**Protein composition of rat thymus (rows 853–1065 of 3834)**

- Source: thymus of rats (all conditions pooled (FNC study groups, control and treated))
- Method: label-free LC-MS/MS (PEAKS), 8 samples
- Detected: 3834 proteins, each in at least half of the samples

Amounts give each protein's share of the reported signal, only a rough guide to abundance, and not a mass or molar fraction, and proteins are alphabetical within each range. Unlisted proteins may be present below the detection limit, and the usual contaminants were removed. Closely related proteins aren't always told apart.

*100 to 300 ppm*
- Acadm, Medium-chain specific acyl-CoA dehydrogenase, mitochondrial [P08503]
- Acads, Short-chain specific acyl-CoA dehydrogenase, mitochondrial [P15651]
- Acadvl, Acyl-Coenzyme A dehydrogenase very long chain [Q5M9H2]
- Adsl, Adenylosuccinate lyase [D3ZW08]
- Aimp2, Aminoacyl tRNA synthase complex-interacting multifunctional protein 2 [Q32PX2]
- Aldh3a2, Aldehyde dehydrogenase family 3 member A2 [A0A0G2JY43]
- Anxa5, Annexin [O70371]
- Ap1m1, AP-1 complex subunit mu-1 [Q32Q06]
- Apeh, Acyl-peptide hydrolase [B2GVB7]
- Arpc1a, Actin-related protein 2/3 complex subunit 1A [Q99PD4]
- Atl2, Atlastin GTPase 2 [F1LQ09]
- Atl3, Atlastin-3 [A0A0G2JSS9]
- Atp1b3, Sodium/potassium-transporting ATPase subunit beta-3 [Q63377]
- Atp5mk, ATP synthase F(0) complex subunit k, mitochondrial [Q9JJW3]
- ATP8, ATP synthase protein 8 [Q5UAJ5]
- Bag6, Large proline-rich protein BAG6 [Q6MG49]
- Bcap31, B-cell receptor-associated protein [Q6AY58]
- Bcas2, Pre-mRNA-splicing factor SPF27 [B5DFM8]
- Bclaf1, BCL2-associated transcription factor 1 isoform CRA_a [B1WC16]
- Bin2, Bridging integrator 2 [Q68FR2]
- Blvrb, Biliverdin reductase B [B5DF65]
- Bzw1, eIF5-mimic protein 2 [Q6P7P5]
- Capn2, Calpain-2 catalytic subunit [Q07009]
- Cavin1, Caveolae-associated protein 1 [P85125]
- Cd2ap, CD2-associated protein [Q80ZE7]
- Cfb, C3/C5 convertase [Q6MG74]
- Ckap5, Cytoskeleton-associated protein 5 [F1M949]
- Cmahp, Cytidine monophospho-N-acetylneuraminic acid hydroxylase pseudogene [A0A0G2JWT4]
- Cnn2, Calponin [D3ZRX9]
- Copg2, Coatomer subunit gamma [A0A0H2UHV9]
- Cops6, COP9 signalosome complex subunit 6 [D3ZI16]
- Coro1c, Coronin [G3V624]
- COX2, Cytochrome c oxidase subunit 2 [A0A097PE04]
- Cox7a2, Cox7a2 protein [B2RYS0]
- Cr1l, Complement component receptor 1-like protein [Q63135]
- Csde1, Cold shock domain-containing protein E1 [P18395]
- Csk, Tyrosine-protein kinase CSK [P32577]
- Ctsh, Pro-cathepsin H [A0A0H2UHL6]
- Cux1, Homeobox protein cut-like 1 [P53565]
- Cyb5r3, NADH-cytochrome b5 reductase 3 [P20070]
- Dcn, Decorin [Q01129]
- Ddx3x, RNA helicase [A0A0G2K719]
- Ddx42, RNA helicase [D4A031]
- Dhfr, Dihydrofolate reductase [B0BMV8]
- Dhrs7, Dehydrogenase/reductase 7 [D4A0T8]
- Dis3, Dis3 protein [B2RYL7]
- Dlst, Dihydrolipoyllysine-residue succinyltransferase component of 2-oxoglutarate dehydrogenase complex mitochondrial [G3V6P2]
- Dnm2, Dynamin GTPase [A0A0A0MY49]
- Dnmt3a, DNA (cytosine-5)-methyltransferase 3A [Q1LZ53]
- Dpp7, Dipeptidyl peptidase 2 [Q9EPB1]
- Eif3d, Eukaryotic translation initiation factor 3 subunit D [Q6AYK8]
- Eif3h, Eukaryotic translation initiation factor 3 subunit H [Q6P9U8]
- Eif3k, Eukaryotic translation initiation factor 3 subunit K [A0A0G2JU77]
- Eif4g1, Eukaryotic translation initiation factor 4 gamma 1 [D4AD15]
- Elob, Elongin-B [A0A140TA99]
- Elp1, Elongator complex protein 1 [F1LP76]
- Erp44 [Q5VLR5]
- Etfdh, Electron transfer flavoprotein-ubiquinone oxidoreductase [Q66HF3]
- Farsa, Phenylalanine--tRNA ligase alpha subunit [Q505J8]
- Fgb, Fibrinogen beta chain [P14480]
- Fmnl1, Formin-like 1 [A0A0G2JYU6]
- Frg1, FSHD region gene 1 [D3ZZK8]
- Galk1, Galactokinase 1 [Q5RKH2]
- Gc, Gc-globulin [Q68FY4]
- Gda, Guanine deaminase [Q9JKB7]
- Gimap4, GIMAP4 [Q6IRE3]
- Git2, ARF GTPase-activating protein GIT2 [Q66H91]
- Glul, Glutamine synthetase [P09606]
- Glyr1, Cytokine-like nuclear factor N-PAC [Q5RKH0]
- Gmfg, Glia maturation factor [F1M8F4]
- Gnpda1, Glucosamine-6-phosphate isomerase [B5DFC6]
- Gyg1, Glycogenin-1 [F8WFR6]
- Hdgf, Hepatoma-derived growth factor [Q8VHK7]
- Hnrnpdl, Heterogeneous nuclear ribonucleoprotein D-like [A0A0G2KAZ7]
- Hp, Haptoglobin [P06866]
- Hsd17b10, 3-hydroxyacyl-CoA dehydrogenase type-2 [O70351]
- Inpp5b, Phosphoinositide 5-phosphatase [Q4G006]
- Inpp5d, Phosphatidylinositol-3 4 5-trisphosphate 5-phosphatase [F1M981]
- Iqgap2, IQ motif-containing GTPase-activating protein 2 [F1LW74]
- Itgal, Integrin subunit alpha L [F1LP44]
- Itgb1, Integrin beta [A0A0G2JSK5]
- Ivd, Isovaleryl-CoA dehydrogenase, mitochondrial [P12007]
- Kif4a, Kinesin family member 4A [E9PSJ3]
- Lancl1, Glutathione S-transferase LANCL1 [Q9QX69]
- Lbr, Delta(14)-sterol reductase LBR [O08984]
- Lima1, LIM domain and actin-binding protein 1 [F1LR10]
- LOC100363782, RCG48149 isoform CRA_b [G3V6H0]
- LOC100912618, Ubiquitin-conjugating enzyme E2 variant 1-like [D3ZFY8]
- Lonp1, Lon protease homolog, mitochondrial [Q924S5]
- Lypla1, Acyl-protein thioesterase 1 [P70470]
- Lyz1, Lysozyme C-1 [P00697]
- Mapk1, Mitogen-activated protein kinase 1 [P63086]
- Mb, Myoglobin [A0A1K0FUB2]
- Mcts1, Malignant T-cell-amplified sequence [A0A0G2K724]
- Me2, Malic enzyme [D3ZJH9]
- Metap1, Methionine aminopeptidase [D3ZE72]
- Metap2, Methionine aminopeptidase 2 [P38062]
- Mical1, [F-actin]-monooxygenase MICAL1 [D3ZBP4]
- Mob1a, MOB kinase activator 1A [Q3T1J9]
- Mta1, Metastasis-associated protein MTA1 [Q62599]
- Mtpn, Myotrophin [P62775]
- Mtrex, Mtr4 exosome RNA helicase [D4AE49]
- Nampt, Nicotinamide phosphoribosyltransferase [A0A0G2K0I3]
- Napa, Alpha-soluble NSF attachment protein [P54921]
- Naxe, NAD(P)H-hydrate epimerase [B0BNM1]
- Ndrg1, Protein NDRG1 [Q6JE36]
- Ndufs1, NADH-ubiquinone oxidoreductase 75 kDa subunit, mitochondrial [Q66HF1]
- Ndufs2, NADH dehydrogenase [ubiquinone] iron-sulfur protein 2, mitochondrial [Q641Y2]
- Nedd4, E3 ubiquitin-protein ligase [A0A0G2K0B4]
- Nipsnap2, Glioblastoma amplified sequence [Q5RK08]
- Nit1, Deaminated glutathione amidase [Q7TQ94]
- Nit2, Omega-amidase NIT2 [Q497B0]
- Nmral1, NmrA-like family domain-containing protein 1 [A0A0G2K5K3]
- Nmt1, Glycylpeptide N-tetradecanoyltransferase 1 [Q8K1Q0]
- Np4, Defensin alpha 4 [Q62714]
- Nrdc, Nardilysin [G3V700]
- Nsun2, NOL1/NOP2/Sun domain family member 2 [D4A3S8]
- Nucb1, Nucleobindin-1 [Q63083]
- Nup153, Nuclear pore complex protein Nup153 [P49791]
- Nup155, Nuclear pore complex protein Nup155 [F1LS02]
- Nup205, Nucleoporin 205 [D4A7R3]
- Nup50, Nuclear pore complex protein Nup50 [O08587]
- Nup54, Nuclear pore complex protein Nup54 [P70582]
- Nup98, Nuclear pore complex protein Nup98-Nup96 [P49793]
- Ostf1, Osteoclast-stimulating factor 1 [Q6P686]
- Pcmt1, Protein-L-isoaspartate(D-aspartate) O-methyltransferase [P22062]
- Pds5a, Sister chromatid cohesion protein PDS5 homolog A [A4L9P7]
- Pds5b, Sister chromatid cohesion protein PDS5 homolog B [D3ZU56]
- Pfdn2, Prefoldin subunit 2 [B0BN18]
- Pfdn6, H2-K region expressed gene 2 rat orthologue [Q6MGC4]
- Pfkm, ATP-dependent 6-phosphofructokinase [Q52KS1]
- Pgm1, Pgm1 protein [A1A5L2]
- Phb1, Prohibitin 1 [P67779]
- Phf6, PHD finger protein 6 [D3ZQV8]
- Pold1, DNA polymerase [G3V8M1]
- Por, NADPH--cytochrome P450 reductase [P00388]
- Ppat, Amidophosphoribosyltransferase [P35433]
- Prdx4, Peroxiredoxin-4 [Q9Z0V5]
- Prpf4, PRP4 pre-mRNA processing factor 4 homolog (Yeast) [D4A7J8]
- Prps2, Ribose-phosphate pyrophosphokinase 2 [P09330]
- Psmb11, Proteasome subunit beta [M0R7C4]
- Psmd14, 26S proteasome regulatory subunit RPN11 [Q4V8E2]
- Ptpn1, Tyrosine-protein phosphatase non-receptor type 1 [P20417]
- Pura, Transcriptional activator protein Pur-alpha [F1LPS8]
- Pygb, Alpha-1 4 glucan phosphorylase [G3V6Y6]
- Pygl, Glycogen phosphorylase, liver form [P09811]
- Rab5c, RAB5C member RAS oncogene family [B0BNK1]
- Rap1b, Ras-related protein Rap-1b [Q62636]
- Raver1, Ribonucleoprotein PTB-binding 1 [Q5XI28]
- Rdx, Radixin [Q5PQK5]
- re1, Epididymal secretory protein E1 [Q8CHN5]
- Rfc3, Replication factor C (Activator 1) 3 [Q5M830]
- RGD1310507, Similar to RIKEN cDNA 1300017J02 [A0A0G2K896]
- Rgs10, Regulator of G-protein signaling 10 [P49806]
- Rhog, Ras homolog family member G [A0A096MJM1]
- Rpl36a, Large subunit ribosomal protein L36a isoform CRA_a [B2RYQ8]
- Rplp1, Large ribosomal subunit protein P1 [P19944]
- Rps21, 40S ribosomal protein S21 [A0A0G2JXC3]
- RT1-DMb, RT1-DMb [Q95575]
- Rtraf, RNA transcription translation and transport factor protein [Q6QI16]
- Sacm1l, Phosphatidylinositol-3-phosphatase SAC1 [Q9ES21]
- Sae1, SUMO-activating enzyme subunit 1 [Q6AXQ0]
- Safb, Scaffold attachment factor B1 [M0RBF0]
- Samhd1, Deoxynucleoside triphosphate triphosphohydrolase SAMHD1 [D3Z898]
- Sarnp, SAP domain-containing ribonucleoprotein [Q498U4]
- Sars1, Serine--tRNA ligase, cytoplasmic [Q6P799]
- Sart3, Spliceosome-associated factor 3 U4/U6 recycling protein [D3ZAS8]
- Sec23a, Protein transport protein SEC23 [A0A0G2JZM2]
- Sec24c, LOC685144 protein [B5DEG8]
- Selenot, Selenoprotein T [F8WFN1]
- Sephs1, Selenide water dikinase [D3ZFY0]
- Serpinb9 [Q6AYF8]
- Sgta, Small glutamine-rich tetratricopeptide repeat-containing protein alpha [O70593]
- Skp1, S-phase kinase-associated protein 1 [Q6PEC4]
- Slc25a11, Mitochondrial 2-oxoglutarate/malate carrier protein [G3V6H5]
- Snrpa1, Small nuclear ribonucleoprotein polypeptide A' [D3ZZR5]
- Snrpe, Small nuclear ribonucleoprotein E [D3ZSP1]
- Snrpf, Sm protein F [D4AAT4]
- Snx2, Sorting nexin-2 [B2RYP4]
- Spn, Leukosialin [P13838]
- Srp68, Signal recognition particle subunit SRP68 [B2RYI2]
- Ssr4, Translocon-associated protein subunit delta [Q07984]
- St13, Hsc70-interacting protein [P50503]
- Stat3, Signal transducer and activator of transcription 3 [P52631]
- Stim1, Stromal interaction molecule 1 [P84903]
- Strn, RCG61894 isoform CRA_a [G3V6L8]
- Tagln, Transgelin [P31232]
- Tapbp, TAP-binding protein [Q99JC6]
- Tcf7, Transcription factor 7 [D3ZLD0]
- Themis, RCG57294 isoform CRA_a [F1M3E4]
- Thoc2, THO complex subunit 2 [F1M0V4]
- Thumpd1, THUMP domain containing 1 [Q5M943]
- Tmed7, Transmembrane emp24 domain-containing protein 7 [D3ZTX0]
- Tnc, Tenascin C [A0A0G2K1L0]
- Tom1, Target of myb1 homolog (Chicken) [Q5XI21]
- Tor1aip1, Torsin-1A-interacting protein 1 [Q5PQX1]
- Tpp1, Tripeptidyl aminopeptidase [Q642E6]
- Trip12, E3 ubiquitin-protein ligase TRIP12 [A0A0A0MXY4]
- Txndc5, Thioredoxin domain-containing protein 5 [D3ZZC1]
- Txnrd1, Thioredoxin-disulfide reductase [R9PXU4]
- Tyms, Thymidylate synthase [P45352]
- U2af1, RCG60540 isoform CRA_a [Q3KR55]
- Uba6, E1 ubiquitin-activating enzyme [D4A8H3]
- Ubr4, E3 ubiquitin-protein ligase UBR4 [F1LQI5]
- Ubtf, Nucleolar transcription factor 1 [P25977]
- Usp39, Ubiquitin specific protease 39 (Predicted) isoform CRA_b [B2GV41]
- Vapa, Vesicle-associated membrane protein-associated protein A [Q9Z270]
- Vps4b, Vesicle-fusing ATPase [Q4KLL7]
- Wars1, Tryptophan--tRNA ligase, cytoplasmic [F8WFH8]
- Was, Was protein [B0BN43]
- Wdr82, WD repeat domain 82 [A0A096MJB3]
- Xrn2, 5'-3' exoribonuclease [D4A914]
- Yy1, Transcription factor YY1 [Q8CHJ4]